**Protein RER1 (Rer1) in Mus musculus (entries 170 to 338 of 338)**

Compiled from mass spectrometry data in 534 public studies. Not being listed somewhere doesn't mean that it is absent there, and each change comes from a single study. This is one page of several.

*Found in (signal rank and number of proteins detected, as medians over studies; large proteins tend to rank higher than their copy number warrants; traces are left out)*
posterior presomitic mesoderm: rank 2600 of 7400 (1 study)
spinal cord stem cell cultures: rank 2200 of 4900 (1 study)
fetal liver HSPCs: rank 1900 of 3800 (1 study)
forepaw: rank 1800 of 3500 (1 study)
morula: rank 2000 of 4300 (2 studies, 2000 to 2100)
embryo: rank 2300 of 5400 (2 studies, 1700 to 2900)
neural retina: rank 2500 of 6200 (2 studies, 1800 to 3100)
pulmonary artery smooth muscle cells: rank 1500 of 2200 (1 study)
hippocampus: rank 2400 of 6000 (17 studies, middle half 2000 to 3200)
blastocyst: rank 2200 of 5100 (2 studies, 1900 to 2500)
spermatogonia: rank 2700 of 7300 (1 study)
osteoclasts: rank 1900 of 3400 (1 study)
naive CD8+ T cells: rank 2200 of 4700 (2 studies, 2000 to 2400)
gastrocnemius muscle: rank 2000 of 4100 (3 studies, 1600 to 2100)
bEnd.3 cells: rank 2300 of 5300 (2 studies, 2000 to 2600)
alveolar type 2 cells: rank 1900 of 3700 (1 study)
head: rank 2400 of 5800 (1 study)
astrocytes: rank 2700 of 6800 (2 studies, 2300 to 3100)
anterior presomitic mesoderm: rank 2800 of 7500 (1 study)
B cells: rank 2700 of 6800 (2 studies, 1600 to 3800)
glomeruli: rank 3200 of 9700 (1 study)
skeletal muscle: rank 2000 of 3700 (7 studies, 1100 to 2300)
Pfa1 embryonic fibroblasts: rank 1700 of 2800 (1 study)
lung neutrophils: rank 2100 of 4000 (2 studies, 1900 to 2300)
RAW264.7 cells: rank 2400 of 5300 (3 studies, 1800 to 2400)
aorta: rank 2200 of 4600 (2 studies, 1500 to 3000)
spermatocytes: rank 2800 of 7000 (1 study)
CGR8 cells: rank 2600 of 6000 (1 study)
embryonic stem cells: rank 2500 of 5700 (13 studies, middle half 2000 to 2900)
hippocampal CA pyramidal cell layer: rank 2100 of 3800 (1 study)
lung fibroblasts: rank 2800 of 7100 (1 study)
brain: rank 2600 of 5900 (23 studies, middle half 2300 to 3300)
lung adenocarcinoma cells: rank 2500 of 5500 (1 study)
NIH-3T3 cells: rank 2400 of 4900 (5 studies, 1400 to 4100)
colon epithelium (Mus musculus with Citrobacter rodentium): rank 2700 of 6300 (1 study)
pancreatic epithelial cells: rank 2500 of 5400 (1 study)
Th17 cells: rank 2300 of 4600 (2 studies, 1200 to 3500)
cecum: rank 2300 of 4200 (1 study)
liver endothelial cells: rank 2200 of 4100 (1 study)
corpus callosum: rank 2500 of 5100 (2 studies, 2300 to 2700)
bone marrow pro/pre-B cells: rank 2300 of 4200 (1 study)
somites: rank 3000 of 7500 (1 study)
forearm bone: rank 2800 of 6400 (1 study)
CLU177 cells: rank 2300 of 4100 (1 study)
full-grown oocytes: rank 2100 of 3400 (1 study)
left ventricle: rank 2600 of 5100 (2 studies, 2300 to 2800)
saliva: rank 1900 of 2700 (1 study)
skin fibroblasts: rank 2700 of 5400 (1 study)
lymph node T cells: rank 3100 of 7000 (1 study)
testis: rank 2700 of 5500 (6 studies, 1200 to 3500)
3T3-L1 adipocytes: rank 2000 of 3000 (1 study)
cardiomyocytes: rank 2900 of 5800 (2 studies, 1500 to 4200)
soleus muscle: rank 2600 of 4900 (4 studies, 2400 to 2900)
LLC cells: rank 2800 of 5500 (1 study)
cortico-hippocampal neurons: rank 2400 of 3800 (1 study)
right ventricle: rank 2700 of 4900 (1 study)
calvaria: rank 2600 of 4600 (1 study)
gastruloids: rank 2800 of 5000 (1 study)
pelvis: rank 3100 of 6100 (1 study)
diaphragm: rank 3200 of 6100 (1 study)
E0771 cells: rank 3200 of 6000 (1 study)
Pfa1 cells: rank 2600 of 4100 (1 study)
nucleus pulposus: rank 2700 of 4300 (1 study)
Ba/F3 cells: rank 3300 of 5700 (1 study)
prefrontal cortex: rank 3300 of 5700 (2 studies, 3100 to 3600)
liver sinusoidal endothelial cells: rank 3600 of 6500 (1 study)
mast cells: rank 3700 of 6600 (1 study)
kidney glomerulus: rank 4300 of 8800 (1 study)
femur: rank 3700 of 6200 (1 study)
immortalized macrophages: rank 3300 of 4900 (1 study)
B16-F10 cells: rank 4100 of 7400 (1 study)
hippocampal graft (Homo sapiens with Mus musculus): rank 4200 of 7600 (1 study)
B16 cells: rank 3600 of 5600 (1 study)
neocortex: rank 3600 of 5100 (1 study)
cortical astrocytes: rank 4100 of 6500 (1 study)
blood progenitor cells: rank 4600 of 8300 (1 study)
striatum: rank 4300 of 7200 (4 studies, 3400 to 5600)
thalamus: rank 4900 of 8800 (1 study)
NSC-34 cells: rank 4200 of 6300 (1 study)
embryo head: rank 4700 of 7400 (1 study)
ML-1 cells: rank 4600 of 7000 (1 study)

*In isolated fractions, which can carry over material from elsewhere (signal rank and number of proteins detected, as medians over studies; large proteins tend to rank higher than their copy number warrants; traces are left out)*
retina outer nuclear layer, outer nuclear layer: rank 150 of 3200 (1 study)
retina photoreceptor segments, photoreceptor segments: rank 180 of 3000 (1 study)
bone marrow, membranes: rank 600 of 8500 (1 study)
mesothelial cells, membranes: rank 520 of 6000 (1 study)
B16-F10 cells, protein aggregates: rank 370 of 1400 (1 study)
frontal cortex, synaptosomes: rank 570 of 3000 (1 study)
cortical neuron soma, soma: rank 860 of 5800 (1 study)
C2C12 cells, cytoplasm: rank 1200 of 6900 (1 study)
small intestinal epithelial cells, membranes: rank 1200 of 6400 (1 study)
intestinal organoids, mitochondria: rank 750 of 2700 (1 study)
brain, extracellular vesicles: rank 950 of 3700 (1 study)
brown adipocytes, mitochondria: rank 910 of 3200 (1 study)
liver, membranes: rank 940 of 3400 (1 study)
retina, membranes: rank 1000 of 4200 (1 study)
hepatic stellate cells, membranes: rank 1100 of 3900 (1 study)
gonadal white adipocytes, culture medium: rank 1500 of 6900 (1 study)
liver, nuclear extract: rank 1700 of 6500 (1 study)
lung, nuclear extract: rank 1800 of 7400 (1 study)
C2C12 cells, nucleus: rank 1700 of 5800 (1 study)
cerebral cortex, cytosol: rank 2000 of 8200 (1 study)
hippocampus, synaptosomes: rank 2100 of 8100 (1 study)
brain microvessels, microvascular fragments: rank 2200 of 9100 (1 study)
cerebral cortex, synaptosomes: rank 2200 of 8100 (1 study)

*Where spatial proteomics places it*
endoplasmic reticulum and golgi apparatus: E14TG2a cells
endoplasmic reticulum-golgi intermediate compartment and cis-golgi: cortical neurons

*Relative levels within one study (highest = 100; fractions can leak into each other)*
podocytes 100, mesangial cells 43, glomerular endothelial cells 40
kidney 100, liver 89, brain 41
lung 100, spleen 45, thymus 43, kidney 38
microglia 100, cultured microglia 100, BV-2 cells 36
kidney 100, liver 88, brain 48
lung 100, stomach 94, large intestine 92, spleen 72, down to skeletal muscle 36
dorsal root ganglion 100, paw skin 46, dorsal spinal cord 30, sciatic nerve 14
fractions of neural stem cells: nucleus 100, whole 65, cytosol 37
retina 100, cone photoreceptors 30
fractions of 4T1 cells: 2800 g pellet 100, blebbisomes 82, motile vesicles 80, large extracellular vesicles 40, down to small extracellular vesicles 33

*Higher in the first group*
aorta of Ldlr-deficient mice | high-fat diet vs regular chow diet, 6 months | 1.9× (n=4)
cytoplasmic fraction of bone marrow cells from INR leukemic mice co-cultured with bone marrow endothelial cells | Compound 27 Elovl1 inhibitor (5 days) vs vehicle | 1.7× (n=3)
mouse embryonic fibroblasts and early iPSC colonies during reprogramming with Yamanaka factors | CYLD-deficient vs wild-type, day 3 of reprogramming | 1.7× (n=3)
hearts of 26-day-old Bud23 fl/fl mice | Bud23 knockout (Mck-Cre) vs Cre-negative littermate control | 2.2× (n=3)
neutrophils differentiated from mouse Hoxb8 cells for 4 days vs mouse Hoxb8 cell-derived progenitors, before differentiation | day 4 neutrophils vs day 0 progenitors, control cells | 1.7× (n=3)
liver of C57BL/6N-background mice | Apc/Smad4 intestinal cancer cachexia vs wild-type littermates, males | 1.4× (n=2)
liver of adult C57BL/6 mice | NRF1 knockout vs control | 1.8× (n=12)
cytoplasmic fraction of livers from 3-month-old C57BL/6 mice | hepatocyte-specific Atg7 knockout vs control | 1.6×
macrophages differentiated in culture from mouse Hoxb8 progenitors with M-CSF | LPS (100 ng/ml, 24 h) vs untrained | 1.6× (n=4)
cultured primary mouse mast cells | IgE, IL-4 and IL-33 vs untreated | 1.6× (n=4)
matrix vesicles isolated from extracellular matrix of MC3T3-E1 mouse osteoblast cultures | day 21 vs day 7 of osteogenic differentiation | 1.5× (n=3)
CD11b-positive microglia isolated from cerebrum of mice | APP NL-G-F knock-in vs wild type, 6 months old | 1.6× (n=3)
CD11b-positive microglia isolated from cerebrum of mice | APP NL-G-F knock-in vs wild type, 12 months old | 1.7× (n=3)
murine T cells | hypoxia vs normoxia, wild type | 1.5× (n=4)

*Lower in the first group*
primary B cells from mouse lymph nodes | activated vs naive | 1.5× (n=3)
brain of C57BL/6J mice | 4 weeks vs 1 week of age | 1.5× (n=9)
mouse embryonic fibroblasts and early iPSC colonies during reprogramming with Yamanaka factors | day 3 vs day 0 of reprogramming, CYLD-deficient | 1.5× (n=3)
epididymal visceral white adipose tissue of mice | 4 weeks high-fat diet then 4 weeks chow vs 8 weeks regular chow | 2× (n=5)
liver of mice | high-fat diet vs normal chow diet | 1.5× (n=8)
sciatic nerve of C57BL/6J mice | 14-week-old vs 4-week-old females | 1.5× (n=3)
superior mesenteric artery of 14-week-old mice | smooth muscle-specific LRP1 knockout vs wild type | 2.1× (n=4)

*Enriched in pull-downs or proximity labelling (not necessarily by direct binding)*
streptavidin pull-downs of biotinylated proteins from isolated cortical blood vessels of adult mice with astrocyte-specific AAV expression | astrocyte TurboID endfoot pull-down vs tdTomato control pull-down, both PBS-injected | quantified only in TurboID PBS (n=3)
streptavidin pull-downs of biotinylated proteins from isolated cortical blood vessels of adult mice with astrocyte-specific AAV expression | astrocyte TurboID endfoot pull-down vs tdTomato control pull-down, both LPS-injected | quantified only in TurboID LPS (n=3)
Strep-Tactin pull-downs from short-term expanded primary CD4+ T cells of mice | CD5-OST pull-down vs wild-type control pull-down, not stimulated | quantified only in CD5 unstimulated (n=3)
Strep-Tactin pull-downs from short-term expanded primary CD4+ T cells of mice | CD5-OST pull-down vs wild-type control pull-down, anti-CD3 and anti-CD4 stimulation for 120 s | quantified only in CD5 120 s (n=3)
Strep-Tactin pull-downs from short-term expanded primary CD4+ T cells of mice | CD5-OST pull-down vs wild-type control pull-down, anti-CD3 and anti-CD4 stimulation for 300 s | quantified only in CD5 300 s (n=3)
streptavidin pull-downs from L3-L5 dorsal root ganglia of adult mice fed biotin water | Advillin-Cre TurboID vs Cre-negative control, both given biotin water | 6.5× (n=8)
phagosome lumen proximity-labeling pull-downs from immortalized mouse bone marrow-derived macrophages | HRP-coated E. coli phagosome labeling vs unlabeled E. coli control | quantified only in HRP E. coli (n=3)
acyl-biotin exchange pull-downs from immortalized mouse bone marrow-derived macrophages | hydroxylamine-treated vs no-hydroxylamine control, untreated cells | quantified only in untreated HA+ (n=3)
acyl-biotin exchange pull-downs from immortalized mouse bone marrow-derived macrophages | hydroxylamine-treated vs no-hydroxylamine control, LPS-stimulated cells | quantified only in LPS HA+ (n=3)
probe-labelled protein pull-downs from mouse PDA530 Met pancreatic cancer cells overexpressing ZDHHC20 | ZDHHC20 Y181G vs wild-type ZDHHC20, both with C18-Bz palmitate probe | quantified only in Y181G ZDHHC20 (n=4)

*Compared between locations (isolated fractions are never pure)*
extracellular vesicles from mouse 4T1 breast cancer cells | MoVes vs small EVs | 2.7× higher (n=3)
extracellular vesicles from mouse 4T1 breast cancer cells | MoVes vs large EVs | 1.8× higher (n=3)
Mus musculus | brain capillary fraction vs whole brain lysate | 2.1× higher (n=4)
Mus musculus | isolated brain endothelial cells vs full brain tissue | 2× higher (n=4)
Mus musculus | dorsal spinal cord vs dorsal root ganglia | 3.3× lower (n=6)
Mus musculus | kidney vs brain | 2.4× higher (n=2)
Mus musculus | kidney vs brain | 2× higher (n=2)
Mus musculus nuclear extract | kidney vs liver, ZT4 | 1.7× lower (n=3)
Mus musculus | liver vs brain | 2.2× higher (n=2)
Mus musculus | liver vs brain | 1.8× higher (n=2)
Mus musculus | lung vs kidney | 2.3× higher (n=3)
mouse neural stem cells | nucleus vs whole cell input | 1.5× higher (n=4)
mouse neural stem cells | nucleus vs cytosol | 2.5× higher (n=4)
Mus musculus | podocytes vs endothelial cells | 2.2× higher (n=5)
Mus musculus | epithelial cell-enriched fraction vs whole jejunum tissue | 1.5× higher (n=9)

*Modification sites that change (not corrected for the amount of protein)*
S10 phosphorylation (Q9CQU3): ULK1/ULK2 double knockout mouse embryonic fibroblasts | human ULK1 re-expression vs vector control, both starved in HBSS | 8.5× higher (n=5)
S100 phosphorylation (Q9CQU3): mouse 3T3-L1 adipocytes differentiated in culture | chronic insulin vs untreated, both insulin-stimulated | 2.9× lower (n=4)
S2 phosphorylation (Q9CQU3): mouse NMuMG mammary epithelial cells stably expressing the indicated construct | Fgfr2 lacking exon 18 overexpression vs GFP | 1.6× higher (n=4)
S6 phosphorylation (Q9CQU3): ULK1/ULK2 double knockout mouse embryonic fibroblasts | human ULK1 re-expression vs vector control, both starved in HBSS | 3.1× higher (n=5)
S95 phosphorylation (Q9CQU3): mouse 3T3-L1 adipocytes differentiated in culture | dexamethasone vs untreated, both unstimulated | 3.2× lower (n=4)
S95 phosphorylation (Q9CQU3): mouse Ba/F3 cells expressing FLT3-ITD with the insertion in the juxtamembrane domain | quizartinib (24 h) vs untreated | 1.8× higher (n=4)
S95 phosphorylation (Q9CQU3): ULK1/ULK2 double knockout mouse embryonic fibroblasts | human ULK1 re-expression vs vector control, both starved in HBSS | 6.3× higher (n=5)